# LUD domain-containing protein (ZMO0020), Zymomonas mobilis

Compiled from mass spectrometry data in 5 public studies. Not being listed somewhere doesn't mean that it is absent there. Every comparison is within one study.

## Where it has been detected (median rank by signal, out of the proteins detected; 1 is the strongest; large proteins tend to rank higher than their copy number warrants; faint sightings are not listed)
- cultured cells [no. 700 of 1600 (4 studies, 390 to 1200)]

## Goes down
- Zymomonas mobilis ZM4 cultures in minimal glucose medium | oxygen exposure for 120 min vs anaerobic time zero | 1.6x (n=3)
- Zymomonas mobilis ZM4 cells grown in rich medium with glucose | aerobic vs anaerobic growth, rich medium, growth phase | 3.8x (n=3)
- Zymomonas mobilis ZM4 cells grown in rich medium with glucose | aerobic vs anaerobic growth, rich medium, stationary phase | 3.7x (n=3)
- Zymomonas mobilis ZM4 cells grown in minimal medium with glucose vs Zymomonas mobilis ZM4 cells grown in rich medium with glucose | minimal vs rich medium, anaerobic, growth phase | 1.5x (n=3)